== Mus musculus Actg2 – Actin, gamma-enteric smooth muscle ==

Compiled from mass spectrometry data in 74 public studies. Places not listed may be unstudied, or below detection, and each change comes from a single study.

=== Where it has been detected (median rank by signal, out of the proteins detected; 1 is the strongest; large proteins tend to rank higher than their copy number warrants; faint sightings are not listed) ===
- superior mesenteric artery — no. 1 of 2400 (1 study)
- large intestine — no. 2 of 7300 (1 study)
- colon (Mus musculus with Citrobacter rodentium) — no. 3 of 4700 (1 study)
- small intestine — no. 13 of 6000 (2 studies, 10 to 16)
- stomach — no. 18 of 7700 (2 studies, 2 to 34)
- aorta — no. 22 of 4600 (2 studies, 19 to 26)
- jejunum — no. 32 of 7600 (2 studies, 7 to 56)
- intestine — no. 65 of 7800 (2 studies, 4 to 130)
- gonadal adipose tissue — no. 69 of 6400 (1 study)
- adipose tissue — no. 100 of 6500 (1 study)
- C2C12 cells — no. 120 of 7200 (1 study)
- nucleus pulposus — no. 110 of 4300 (1 study)
- muscle stem cells — no. 160 of 6900 (1 study)
- subcutaneous white adipose tissue — no. 380 of 5900 (2 studies, 57 to 700)
- tibialis anterior muscle — no. 220 of 2000 (3 studies, 210 to 280)
- skeletal muscle — no. 310 of 3900 (6 studies, 89 to 5900)
- testis — no. 490 of 7200 (3 studies, 82 to 990)
- intestinal epithelial cells — no. 500 of 7300 (1 study)
- muscle-tendon junction — no. 360 of 3400 (1 study)
- mIMCD3 cells — no. 470 of 5400 (1 study)
- dorsal root ganglion — no. 620 of 8800 (2 studies, 460 to 800)
- gastrocnemius muscle — no. 500 of 3500 (2 studies, 240 to 750)
- subcutaneous adipose tissue — no. 760 of 6200 (2 studies, 190 to 1300)
- left ventricle — no. 680 of 5100 (2 studies, 440 to 930)
- paw skin — no. 810 of 6900 (2 studies, 130 to 1500)
- tenocytes — no. 770 of 6200 (1 study)
- pancreatic islets — no. 620 of 3800 (2 studies, 210 to 1000)
- tendon — no. 720 of 3600 (1 study)
- visceral adipose tissue — no. 960 of 6300 (2 studies, 360 to 1600)
- soleus muscle — no. 1000 of 5000 (2 studies, 630 to 1400)
- bone marrow — no. 1200 of 7600 (2 studies, 110 to 2400)
- distal colon — no. 1300 of 6000 (1 study)
- colon — no. 1200 of 4800 (5 studies, 1 to 2000)
- skeletal muscle fibers — no. 610 of 1000 (2 studies, 280 to 940)
- hippocampal neurons — no. 2400 of 8000 (1 study)
- proximal colon — no. 2200 of 5900 (1 study)
- NIH-3T3 cells — no. 2500 of 6800 (1 study)
- cardiomyocytes — no. 2000 of 3900 (2 studies, 750 to 3300)
- cerebellum — no. 2700 of 6800 (2 studies, 2400 to 3000)
- cecum — no. 2300 of 4200 (1 study)
- muscle — no. 2300 of 3500 (1 study)
- ileum — no. 3000 of 6100 (1 study)
- thoracic aorta — no. 4000 of 7900 (1 study)
- corpus callosum — no. 3200 of 5100 (2 studies, 3000 to 3400)
- retina — no. 3600 of 6100 (1 study)
- kidney tubules — no. 4200 of 6600 (1 study)

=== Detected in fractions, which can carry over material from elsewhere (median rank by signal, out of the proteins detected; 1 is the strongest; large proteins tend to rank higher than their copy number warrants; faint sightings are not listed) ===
- lung, nuclear extract — no. 3 of 7400 (1 study)
- kidney, nuclear extract — no. 14 of 7200 (1 study)
- C2C12 cells, nucleus — no. 14 of 5800 (1 study)
- gonadal white adipocytes, culture medium — no. 39 of 6900 (1 study)
- cerebral cortex, cytosol — no. 47 of 8200 (1 study)
- liver, nuclear extract — no. 62 of 6500 (1 study)
- brain and spinal cord, myelin — no. 74 of 4400 (1 study)
- cerebral cortex, synaptosomes — no. 160 of 8100 (1 study)
- C2C12 cells, cytoplasm — no. 170 of 6900 (1 study)
- liver, extracellular matrix — no. 180 of 2800 (1 study)
- small intestinal epithelial cells, membranes — no. 610 of 6400 (1 study)
- embryonic stem cells, chromatin — no. 740 of 7900 (1 study)
- small intestinal epithelial cells, cytosol — no. 720 of 4900 (1 study)
- brain, mitochondria — no. 710 of 2400 (1 study)

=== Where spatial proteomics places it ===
- actin cytoskeleton — E14TG2a cells

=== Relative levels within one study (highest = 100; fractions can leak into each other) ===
- skeletal muscle 100, heart 68, stomach 44, large intestine 38, down to liver 1
- sciatic nerve 100, paw skin 96, dorsal root ganglion 29, dorsal spinal cord 12

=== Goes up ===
- anti-IgM (40 h) vs naive [B cells purified from lymph nodes of adult C57BL/6 mice]: quantified only in IgM (n=3)
- anti-IgM + anti-CD40 (40 h) vs naive [B cells purified from lymph nodes of adult C57BL/6 mice]: quantified only in IgM + CD40 (n=3)
- 4 weeks vs 1 week of age [brain of C57BL/6J mice]: 2.4× (n=9)
- germ-free vs conventional microbiota [cecum of adult female C57BL/6J mice]: 1.9× (n=7)
- treated vs untreated [distal colon of mice]: 1.7× (n=8)
- tirapazamine-resistant subline (kept in 5 µM tirapazamine) vs parental line [mouse MH22a hepatoma cells]: 2.8× (n=3)
- beta-cell Vps41 knockout vs floxed control [pancreatic islets of female mice]: 2× (n=3)
- cligosiban vs vehicle gel, both with imiquimod [back skin of adult mice]: 1.6× (n=6)

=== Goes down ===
- Ant1 knockout vs wild type [hearts of C57BL/6J mice]: 2.8× (n=3)
- lanifibranor (30 mg/kg, 21 days) vs vehicle [liver of female Lal-/- (lysosomal acid lipase-deficient) mice]: 3.5× (n=4)
- imiquimod with vehicle gel vs vehicle gel only [back skin of adult mice]: 1.6× (n=6)

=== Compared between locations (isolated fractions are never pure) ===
- distal vs proximal colon epithelium [Mus musculus]: 1.8× higher (n=4)
- dorsal spinal cord vs dorsal root ganglia [Mus musculus]: 2.3× lower (n=6)
- villi vs crypts, both pair-fed [Mus musculus]: 3× lower (n=7)
- kidney vs liver, ZT4 [Mus musculus nuclear extract]: 2.1× higher (n=3)
- lung vs liver, ZT7 [Mus musculus nuclear extract]: 5.8× higher (n=3)
- lung vs liver, ZT10 [Mus musculus nuclear extract]: 5.8× higher (n=3)
- type IIb vs type I fibers [myosin-heavy-chain-immunolabeled, laser-microdissected skeletal muscle fibers from soleus and tibialis anterior of wild-type mice]: 3.1× higher (n=15)

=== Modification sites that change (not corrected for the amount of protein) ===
- Y363 phosphorylation (P63268): compound 258 (2 h) vs vehicle (2 h) [muscle bundles of mice]: 6.4× higher (n=5)